Ncam2 (Neural cell adhesion molecule 2), Mus musculus

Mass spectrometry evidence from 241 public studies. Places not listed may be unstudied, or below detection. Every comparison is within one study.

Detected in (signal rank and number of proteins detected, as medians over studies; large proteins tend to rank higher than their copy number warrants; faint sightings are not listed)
cultured hippocampal neurons — #250 of 4400 (1 study)
prefrontal cortex — #300 of 5600 (4 studies, 180 to 470)
medial prefrontal cortex — #240 of 2400 (1 study)
mixed forebrain culture — #360 of 3300 (1 study)
ventral tegmental area — #410 of 3200 (1 study)
cortex — #480 of 3400 (4 studies, 240 to 580)
thalamus — #610 of 5200 (2 studies, 440 to 790)
cerebrospinal fluid — #300 of 1100 (7 studies, 220 to 400)
cerebral cortex — #620 of 4500 (15 studies, middle half 510 to 800)
olfactory bulb — #570 of 3600 (3 studies, 440 to 700)
frontal cortex — #670 of 4200 (3 studies, 660 to 860)
brain — #700 of 4400 (46 studies, middle half 430 to 950)
hypothalamus — #760 of 5000 (8 studies, middle half 610 to 930)
striatum — #780 of 4700 (11 studies, middle half 640 to 890)
blood serum — #260 of 520 (1 study)
motor cortex — #540 of 2100 (1 study)
corpus callosum — #860 of 5100 (2 studies, 680 to 1000)
hippocampal neurons — #1100 of 7300 (2 studies, 1000 to 1300)
hippocampus — #870 of 4300 (42 studies, middle half 640 to 1100)
brainstem — #950 of 5000 (2 studies, 620 to 1300)
neural retina — #1100 of 6200 (2 studies)
nucleus accumbens — #600 of 1700 (4 studies, 390 to 800)
spinal cord stem cell cultures — #1100 of 4900 (1 study)
intestinal smooth muscle — #550 of 960 (1 study)
medial forebrain bundle — #680 of 1500 (1 study)
primary neurons — #1700 of 9200 (1 study)
hippocampal slice culture — #770 of 1800 (1 study)
dentate gyrus — #1200 of 3800 (2 studies, 930 to 1400)
ventral mesencephalon — #740 of 1500 (1 study)
cortico-hippocampal neurons — #1200 of 3800 (1 study)
retina — #1200 of 3800 (14 studies, middle half 1100 to 1400)
caudate putamen — #770 of 1500 (1 study)
spinal cord — #1400 of 3400 (4 studies, 580 to 2200)
small intestine — #2000 of 6900 (1 study)
dentate gyrus granule cell layer — #1600 of 3700 (1 study)
hippocampal graft (Homo sapiens with Mus musculus) — #2300 of 7600 (1 study)
cerebellum — #1600 of 3600 (11 studies, middle half 1500 to 2000)
cerebral microvessels — #1300 of 2300 (1 study)
circle of Willis — #1800 of 4000 (1 study)
cortical neurons — #2100 of 4900 (7 studies, 410 to 2800)
spinal cord neural stem cells — #2200 of 5400 (1 study)
forebrain — #2100 of 4700 (2 studies, 700 to 3500)
dorsal root ganglion — #2800 of 7900 (3 studies, 1900 to 3400)
hippocampal CA pyramidal cell layer — #2100 of 3800 (1 study)
midbrain — #2600 of 5100 (1 study)
cortical neurons (Mus musculus with West Nile virus) — #2500 of 4800 (1 study)
cortical cultures (Mus musculus with Human alphaherpesvirus 1) — #2400 of 4100 (1 study)
cortical cultures — #2500 of 4200 (1 study)
large intestine — #3700 of 7300 (1 study)
jejunum — #3900 of 7600 (2 studies, 2400 to 5500)
sciatic nerve — #3900 of 7100 (2 studies, 3400 to 4400)
colon — #4300 of 8200 (4 studies, 3100 to 5100)
neuroblastoma tumor — #4800 of 8200 (2 studies, 4300 to 5300)
stomach — #4800 of 8000 (2 studies, 4600 to 5100)
astrocytes — #4500 of 6800 (2 studies, 3800 to 5100)
embryo head — #5100 of 7400 (1 study)

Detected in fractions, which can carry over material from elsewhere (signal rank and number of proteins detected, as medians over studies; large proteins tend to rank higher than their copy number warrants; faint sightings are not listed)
forebrain, integral membranes — #100 of 1900 (1 study)
hippocampus, autophagic vesicles — #120 of 1800 (1 study)
cerebral cortex, synaptoneurosomes — #280 of 5500 (2 studies, 230 to 340)
brain, synaptic vesicles — #220 of 3100 (1 study)
brain, membranes — #280 of 3900 (3 studies, 170 to 610)
cerebral cortex, synaptic membranes — #160 of 1100 (1 study)
inferior colliculus, synaptosome-enriched P2 fraction — #360 of 4700 (1 study)
brain, synaptosomes — #230 of 1800 (1 study)
cerebral cortex, synaptosomes — #430 of 6400 (2 studies, 260 to 600)
brain, extracellular vesicles — #240 of 1300 (3 studies, 230 to 320)
brain, synaptoneurosomes — #460 of 4300 (1 study)
striatum, synaptosomes — #640 of 7800 (1 study)
spinal cord, insoluble fraction — #470 of 3800 (1 study)
hippocampus, FACS-sorted mossy fiber synaptosomes — #380 of 2400 (1 study)
brain, myelin — #280 of 1300 (2 studies, 170 to 390)
striatum synaptosomes, synaptosomes — #400 of 2500 (1 study)
striatum, synaptic membranes — #440 of 2700 (2 studies, 410 to 460)
striatum, crude synaptosomes — #240 of 830 (1 study)
synaptosomes — #420 of 2300 (2 studies, 380 to 450)
hippocampus, synaptosomes — #620 of 4800 (5 studies, 380 to 800)
prefrontal cortex, synaptic membranes — #530 of 3100 (1 study)
brain and spinal cord, myelin — #650 of 4400 (1 study)
hippocampus, P2 membrane fraction — #530 of 2900 (1 study)
frontal cortex, synaptosomes — #560 of 3000 (1 study)
brain, mitochondria — #570 of 2700 (2 studies, 530 to 600)
hippocampus, synaptic membranes — #640 of 2900 (1 study)
retina, membranes — #930 of 4200 (1 study)
cerebral cortex, cytosol — #1600 of 8200 (1 study)
hippocampus, cytosol — #2100 of 7800 (1 study)

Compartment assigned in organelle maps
plasma membrane — cortical neurons

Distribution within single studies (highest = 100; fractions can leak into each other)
brain 100, liver 15, kidney 12
cerebral cortex 100, hippocampus 67, cerebellum 48
brain 100, liver 13, kidney 10
brain 100, large intestine 12, small intestine 7, stomach 7
dorsal spinal cord 100, dorsal root ganglion 27, sciatic nerve 10, paw skin 6
tectum 100, frontal cortex 99, olfactory bulb 87, striatum 82, down to cerebellum 35

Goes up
Fa2h knockout vs wild type, at 13 months of age [myelin purified from brains of mice]: 1.3-fold (n=3)
4 weeks vs 1 week of age [kidney of C57BL/6J mice]: 5.2-fold (n=10)

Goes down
14-week-old vs 4-week-old females [sciatic nerve of C57BL/6J mice]: 1.6-fold (n=3)

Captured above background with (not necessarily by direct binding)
astrocyte TurboID endfoot pull-down vs tdTomato control pull-down, both LPS-injected [streptavidin pull-downs of biotinylated proteins from isolated cortical blood vessels of adult mice with astrocyte-specific AAV expression]: 3.5-fold (n=3)
photosensitizer compound 2 vs control compound [cerebellum homogenates of 5-week-old mice]: 7.9-fold (n=3)
light irradiation (100 mA) vs no light [biotin-labeled proteins enriched from mouse cerebellum after in vivo photo-proximity labeling with GRID2 nanobody Nb381-DBF and labeling reagent 2]: 2.9-fold (n=2)
light irradiation (100 mA) vs no light [biotin-labeled proteins enriched from mouse cerebellum after in vivo photo-proximity labeling with GRID2 nanobody Nb381-DBF and labeling reagent 3 (Hyd-PEG4-dBt)]: 3.4-fold (n=2)

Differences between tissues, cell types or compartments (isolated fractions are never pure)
brain capillary fraction vs whole brain lysate [Mus musculus]: 7.1-fold lower (n=4)
isolated brain endothelial cells vs full brain tissue [Mus musculus]: 450-fold lower (n=4)
cerebellum vs hippocampus, males [Mus musculus synaptic membranes]: 1.8-fold lower (n=4)
cerebellum vs frontal cortex [Mus musculus]: 2.9-fold lower (n=8)
dorsal spinal cord vs dorsal root ganglia [Mus musculus]: 3.7-fold higher (n=6)
hippocampus vs cerebral cortex [Mus musculus]: 1.9-fold lower (n=16)
kidney vs brain [Mus musculus]: 8.3-fold lower (n=2)
kidney vs brain [Mus musculus]: 10-fold lower (n=2)
liver vs brain [Mus musculus]: 6.6-fold lower (n=2)
liver vs brain [Mus musculus]: 7.7-fold lower (n=2)

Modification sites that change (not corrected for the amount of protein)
S786 phosphorylation (O35136): low dose SKF vs vehicle [striatum of mice]: 21-fold lower (n=4)
T795 phosphorylation (O35136): low dose SKF vs vehicle [striatum of mice]: quantified only in vehicle (n=4)